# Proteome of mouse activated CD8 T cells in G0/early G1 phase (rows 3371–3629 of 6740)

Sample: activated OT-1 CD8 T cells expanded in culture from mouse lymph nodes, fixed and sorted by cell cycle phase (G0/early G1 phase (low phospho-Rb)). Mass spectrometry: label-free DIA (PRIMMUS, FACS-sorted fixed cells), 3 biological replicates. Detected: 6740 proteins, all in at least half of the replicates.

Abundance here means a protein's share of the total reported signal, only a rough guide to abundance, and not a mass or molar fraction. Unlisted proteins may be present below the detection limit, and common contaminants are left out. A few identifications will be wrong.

Rank,Gene,Accession,Amount (ppm)
3371,Sde2,Q8K1J5,22
3372,Ptpmt1,Q66GT5,22
3373,Arl2,Q9D0J4,22
3374,Pip4k2b,Q80XI4,22
3375,Vipas39,Q8BGQ1,22
3376,Nlrc5,C3VPR6,22
3377,Fut8,Q9WTS2,22
3378,Ptgr3,Q8BGC4,22
3379,Runx2,Q08775,22
3380,Eif2ak2,Q03963,22
3381,Sytl1,Q99N80,22
3382,Gbf1,Q6DFZ1,22
3383,IntS13,Q8QZV7,22
3384,Top3b,Q9Z321,22
3385,Clasp1,Q80TV8,22
3386,Fam136a,Q9CR98,22
3387,Pdcl,Q9DBX2,22
3388,Nnt,Q61941,22
3389,Ramac,Q9CQY2,22
3390,Guk1,Q64520,22
3391,Pus3,Q9JI38,22
3392,Mpp1,P70290,22
3393,Rbck1,Q9WUB0,22
3394,Icam2,P35330,22
3395,Parg,O88622,22
3396,Smg1,Q8BKX6,22
3397,Pdk1,Q8BFP9,22
3398,Synj1,Q8CHC4,22
3399,Gle1,Q8R322,22
3400,Hps6,Q8BLY7,22
3401,Bles03,Q8VD62,22
3402,Rpp25l,Q99JH1,22
3403,Hmox1,P14901,22
3404,Acot2,Q9QYR9,22
3405,Gpalpp1,Q69ZC8,22
3406,Psme4,Q5SSW2,22
3407,Hibch,Q8QZS1,22
3408,Iah1,Q9DB29,22
3409,Frmd8,Q3UFK8,22
3410,Dohh,Q99LN9,22
3411,Slc25a10,Q9QZD8,22
3412,Chp1,P61022,22
3413,Rgs10,Q9CQE5,22
3414,Stambp,Q9CQ26,22
3415,Ccm2,Q8K2Y9,22
3416,Cst7,O89098,22
3417,Tcf7,Q00417,22
3418,Incenp,Q9WU62,22
3419,Wdr44,Q6NVE8,22
3420,Ppp1r9b,Q6R891,22
3421,Rgs19,Q9CX84,22
3422,Itk,Q03526,22
3423,Rasa2,P58069,22
3424,Tacc1,Q6Y685,22
3425,Snap47,Q8R570,22
3426,Stat5a,P42230,22
3427,Exoc8,Q6PGF7,22
3428,Agap3,Q8VHH5,22
3429,Zgpat,Q8VDM1,22
3430,Mesd,Q9ERE7,22
3431,Rab19,P35294,21
3432,Yars2,Q8BYL4,21
3433,Ptpn23,Q6PB44,21
3434,Washc2,Q6PGL7,21
3435,Ppt1,O88531,21
3436,Vps16,Q920Q4,21
3437,Ten1,Q9D7K2,21
3438,Yipf3,Q3UDR8,21
3439,Uba5,Q8VE47,21
3440,Tbl1x,Q9QXE7,21
3441,Isca2,Q9DCB8,21
3442,Recql,Q9Z129,21
3443,Col1a1,P11087,21
3444,Trmt6,Q8CE96,21
3445,Vps11,Q91W86,21
3446,Creb1,Q01147,21
3447,Mtor,Q9JLN9,21
3448,Taf9,Q8VI33,21
3449,Bcl11b,Q99PV8,21
3450,Cog1,Q9Z160,21
3451,Map3k7,Q62073,21
3452,Eomes,O54839,21
3453,Efr3a,Q8BG67,21
3454,Ly9,Q01965,21
3455,Gys1,Q9Z1E4,21
3456,Lars2,Q8VDC0,21
3457,Rsrc2,A2RTL5,21
3458,Kctd10,Q922M3,21
3459,Irf2bp1,Q8R3Y8,21
3460,Znf280c,Q6P3Y5,21
3461,Phf23,Q8BSN5,21
3462,Uri1,Q3TLD5,21
3463,Aldh3a2,P47740,21
3464,Ncdn,Q9Z0E0,21
3465,Gcdh,Q60759,21
3466,Bag1,Q60739,21
3467,Ntmt1,Q8R2U4,21
3468,Tut1,Q8R3F9,21
3469,Srfbp1,Q9CZ91,21
3470,Vps52,Q8C754,21
3471,Timm9,Q9WV98,21
3472,Gss,P51855,21
3473,Ahsa2,Q8N9S3,21
3474,Sil1,Q9EPK6,21
3475,Tdp1,Q8BJ37,21
3476,Mpc1,P63030,21
3477,Supv3l1,Q80YD1,21
3478,Babam2,Q8K3W0,21
3479,Pus7l,Q8CE46,21
3480,Gins4,Q99LZ3,21
3481,Pcyox1l,Q8C7K6,21
3482,Uvrag,Q8K245,21
3483,Ppp3cb,P48453,21
3484,Dvl2,Q60838,21
3485,Aen,Q9CZI9,21
3486,Mrps14,Q9CR88,21
3487,Nsun5,Q8K4F6,21
3488,Brd2,Q7JJ13,21
3489,Vps51,Q3UVL4,21
3490,Sdf4,Q61112,21
3491,Fdx1,P46656,21
3492,Synj2bp,Q9D6K5,21
3493,Swi5,Q8K3D3,21
3494,Cog4,Q8R1U1,21
3495,Bri3bp,Q8BXV2,21
3496,Trrap,Q80YV3,21
3497,Pcf11,G3X9Z4,21
3498,Q3TQI7,Q3TQI7,21
3499,Sfswap,Q3USH5,21
3500,Gcc1,Q9D4H2,21
3501,Mfsd10,Q9D2V8,21
3502,Rbm33,Q9CXK9,21
3503,Mmtag2,Q99LX5,21
3504,Chd2,E9PZM4,21
3505,Phf10,Q9D8M7,21
3506,Ptpn18,Q61152,21
3507,Trim14,Q8BVW3,21
3508,Klf13,Q9JJZ6,21
3509,Custos,Q3UY34,21
3510,Rnaset2a/Rnaset2b,C0HKG5,21
3511,Mrps18a,Q99N85,21
3512,Oxa1l,Q8BGA9,21
3513,Stam2,O88811,21
3514,Qrich1,Q3UA37,21
3515,Vps33b,P59016,21
3516,Tdrd3,Q91W18,21
3517,Hook3,Q8BUK6,21
3518,Chmp5,Q9D7S9,21
3519,Prkab1,Q9R078,21
3520,Rab5b,P61021,21
3521,Morc2a,Q69ZX6,21
3522,Heatr5b,Q8C547,21
3523,Use1,Q9CQ56,21
3524,Trappc2l,Q9JME7,21
3525,Ndufs6,P52503,21
3526,Setd2,E9Q5F9,21
3527,Mix23,Q8R3Q6,21
3528,Selenot,P62342,21
3529,Arid2,E9Q7E2,21
3530,Ogfod3,Q9D136,20
3531,Setd1a,E9PYH6,20
3532,Rrm2,P11157,20
3533,Os9,Q8K2C7,20
3534,Ttc4,Q8R3H9,20
3535,Syap1,Q9D5V6,20
3536,Ccz1,Q8C1Y8,20
3537,Dennd1c,Q8CFK6,20
3538,Rad1,Q9QWZ1,20
3539,Rpia,P47968,20
3540,Lemd2,Q6DVA0,20
3541,Zwilch,Q8R060,20
3542,Mecr,Q9DCS3,20
3543,Ppp4r3b,Q922R5,20
3544,Mrpl30,Q9D7N6,20
3545,Kmt2d,Q6PDK2,20
3546,Rpap1,Q80TE0,20
3547,Ptpn22,P29352,20
3548,Mecp2,Q9Z2D6,20
3549,Galnt12,Q8BGT9,20
3550,Dhx58,Q99J87,20
3551,Rtf2,Q99K95,20
3552,Slc28a2,O88627,20
3553,Plekho2,Q8K124,20
3554,Usp48,Q3V0C5,20
3555,Uap1,Q91YN5,20
3556,Eci2,Q9WUR2,20
3557,Commd6,Q3V4B5,20
3558,Washc4,Q3UMB9,20
3559,Chlsn,Q9CXL3,20
3560,Mrpl27,Q99N92,20
3561,Stx7,O70439,20
3562,Traf1,P39428,20
3563,Cript,O70333,20
3564,Ddx28,Q9CWT6,20
3565,Uba7,Q9DBK7,20
3566,Als2,Q920R0,20
3567,Gna11,P21278,20
3568,Isoc2a,P85094,20
3569,Nfs1,Q9Z1J3,20
3570,Rcn1,Q05186,20
3571,Ascc2,Q91WR3,20
3572,Zdhhc20,Q5Y5T1,20
3573,Nfyc,P70353,20
3574,Gopc,Q8BH60,20
3575,Steap3,Q8CI59,20
3576,Alad,P10518,20
3577,Thada,A8C756,20
3578,Gramd4,Q8CB44,20
3579,Sirt2,Q8VDQ8,20
3580,Trim21,Q62191,20
3581,Tnik,P83510,20
3582,Ppp1r12c,Q3UMT1,20
3583,Prpf18,Q8BM39,20
3584,Cyld,Q80TQ2,20
3585,Exoc1,Q8R3S6,20
3586,Trappc12,Q8K2L8,20
3587,Spast,Q9QYY8,20
3588,Pclaf,Q9CQX4,20
3589,H2bc26/H2bu2,Q8CGP0,20
3590,Scrib,Q80U72,20
3591,Bag2,Q91YN9,20
3592,Agfg2,Q80WC7,20
3593,Clcn5,Q9WVD4,20
3594,Tmem254,P0DN89,20
3595,Ubap1,Q8BH48,20
3596,Aebp2,Q9Z248,20
3597,Sod1,P08228,20
3598,Nxn,P97346,20
3599,Ldlr,P35951,20
3600,Zfx,P17012,20
3601,Fads1,Q920L1,20
3602,Ephx1,Q9D379,20
3603,Selenof,Q9ERR7,20
3604,Orc1,Q9Z1N2,20
3605,Jagn1,Q5XKN4,20
3606,Atp6v0a2,P15920,20
3607,Arhgap18,Q8K0Q5,20
3608,Lime1,Q9EQR5,20
3609,Smurf1,Q9CUN6,20
3610,Vav3,Q9R0C8,20
3611,Tollip,Q9QZ06,20
3612,Chmp1b1,Q99LU0,20
3613,Rbmx2,Q8R0F5,20
3614,Ube2o,Q6ZPJ3,20
3615,Cic,Q924A2,20
3616,Usp8,Q80U87,20
3617,Ecsit,Q9QZH6,20
3618,Pecam1,Q08481,19
3619,Zfpl1,Q9DB43,19
3620,Prkaca,P05132,19
3621,Stat4,P42228,19
3622,Slc39a6,Q8C145,19
3623,Ifrd1,P19182,19
3624,Wac,Q924H7,19
3625,Atad2,Q8CDM1,19
3626,Akap1,O08715,19
3627,Ubxn7,Q6P5G6,19
3628,Pdxp,P60487,19
3629,Pomp,Q9CQT5,19